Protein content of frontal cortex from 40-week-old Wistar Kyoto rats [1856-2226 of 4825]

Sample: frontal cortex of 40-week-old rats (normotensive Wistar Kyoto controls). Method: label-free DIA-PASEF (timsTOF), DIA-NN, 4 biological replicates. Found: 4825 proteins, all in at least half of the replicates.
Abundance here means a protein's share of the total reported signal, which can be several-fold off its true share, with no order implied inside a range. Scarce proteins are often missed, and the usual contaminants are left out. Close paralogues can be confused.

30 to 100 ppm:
Abcf2; Abhd10; Abhd14b; Abhd4; AC139642.2; Acaca; Acot2; Acsl1; Acsl3; Adcy1; Adcy5; Adissp; Afdn; Agpat3; Agpat5; Ahsg; Akt1s1; Alg2; Anln; Apba1; Aplp1; Apmap; Apod; Arcn1; Arfgef2; Arfip1.
Arfip2; Asap2; Astn1; Atl2; Atp13a1; Babam2; Bcam; Bcap31; Bckdha; Bcl11a; Bltp3b; Bola1; Btf3-ps1; C1qtnf4; C2cd2l; Cacng3; Cacng8; Camk1; Camk2d; Cars1; Cbarp; Ccar2; Ccdc136; Ccdc22; Ccdc93; Ccny.
Cdc42ep4; Cdv3; Chmp1b2; Ciapin1; Cisd2; Clasp2; Clec2l; Clint1; Clip1; Cluh; Clvs1; Clvs2; Cnbp; Cnpy2; Cnpy3; Copg1; Cops3; Cops7a; Coro7; Cotl1; Cox7c; Cpne5; Cpt1c; Crebbp; Creld1; Cryab.
Ctnnd2; Cuta; Cyp46a1; Cyth2; Daam1; Dars2; Dcakd; Ddah2; Ddhd1; Dhodh; Dhx15; Diaph1; Dis3l2; Dmd; Dnajc13; Dnajc7; Dnal1; Ech1; Echdc1; Ecpas; Eea1; Eef1e1; Eftud2; Ehd2; Eif4g2; Eif4g3.
Emc4; Emc7; Enoph1; ENSRNOG00000065953; ENSRNOG00000067007; ENSRNOG00000069260; ENSRNOG00000069456; Eps15l1; Erc2; Eri3; Ermp1; Evi5l; Evl; Exoc8; Fam120a; Fam169a; Fam91a1; Farsb; Fau; Fbxl15; Fbxl16; Fbxo7; Fcho2; Fdft1; Fdps; Fech.
Fgf12; Fis1; Flot1; Fmc1; Fmn2; Fry; Fxyd6; Fyn; Gabarapl2; Gabrb2; Gak; Galt; Garnl3; Gatd1; Gba; Gdap1; Gla; Glrx5; Gmds; Gnb4; Gopc; Grm4; Grm5; Grn; Grpel1; Gsk3a.
Gsr; Gstm2; Gucy1a2; Gyg1; Hagh; Hcn1; Hdhd3; Hexb; Hibch; Hint3; Hnrnpf; Hpcal1; Hpx; Hscb; Hsd17b4; Hsdl1; Htt; Igg-2a; Ilf3; Ilk; Isca2; Ist1; Kcnj3; Kif3a; Klc1; Kyat3.
Lamtor5; Lars1; Lims1; Lin7b; Lman2; Lnpk; Lrrc7; Lsm14a; Lyrm4; Macrod1; Matk; Mb21d2; Mctp1; Mecr; Metap2; Mlec; Mmaa; Mrpl24; Mtfr2; Mthfd1l; Mtmr12; Mtmr9; Mtor; Mvd; Mvk; Mvp.
Myg1; Nceh1; Ndufa7; Ndufab1; Ndufs8; Nectin1; Negr1; Nherf2; Nit1; Nit2; Nlgn2; Nme3; Nmral1; Nmt2; Nnt; Nras; Nrgn; Nt5c3a; Nudc; Nudcd3; Numb; Ocrl; Osbp; Osbp2; Pacs2; Paip1.
Pcbp2; Pcdhgc5; Pir; Pitpnc1; Pitrm1; Pkia; Plaa; Pnpla8; Pnpt1; Poglut1; Ppcdc; Ppfia2; Ppif; Ppm1b; Ppp1r2; Ppp2r5c; Ppp6r2; Prex1; Prkra; Prrc2a; Prune1; Psd; Psmd8; Ptgfrn; Ptk2; Ptn.
Ptpn23; Ptprd; Puf60; Uncharacterized protein C6orf136 homolog (Q6MG12); Rab3c; Rab3gap1; Rab4a; Rab5c; Ralgapb; Ramac; Ranbp2; Rangap1; Rbm12; Rbm39; Renbp; Rfk; RGD1305587; RGD1306556; Rgs6; Rgs7bp; Rin1; Rpl13a; Rpl19; Rpn2; Rps26; Rps6ka1.
Sacm1l; Sars2; Sdc4; Sdr39u1; Sec22b; Sema7a; Serpina3l; Sestd1; Setd7; Sgsm1; Shc2; Shisa7; Skic3; Slc24a2; Slc25a10; Slc38a3; Slc9a1; Slk; Slmap; Smap2; Smarcc2; Snrpd1; Snta1; Sord; Spryd4; Spryd7.
Sptbn4; Srm; Ssb; Stk24; Stub1; Stx6; Stxbp5; Suclg2; Suox; Supt5h; Susd2; Svip; Syne1; Tagln2; Tars3; Tbc1d10b; Tbc1d17; Tbcd; Tcerg1; Tcp11l1; Tfam; Thtpa; Tiam2; Tmed4; Tmem109; Tmem30a.
Tmx1; Tmx2; Tnpo3; Tomm40; Tpr; Tsfm; Tstd3; Ttc7b; Ttr; Ttyh3; Tubgcp3; Uba5; Ube4a; Ubl4a; Ubxn1; Uchl3; Ufd1; Upf2; Utrn; Vat1l; Vps13d; Vps4a; Washc2; Wasl; Wdr48; Wfs1.
Wipf2; Xpo1; Xpo7; Yipf5; Ykt6; Ythdf2; Zbtb8os.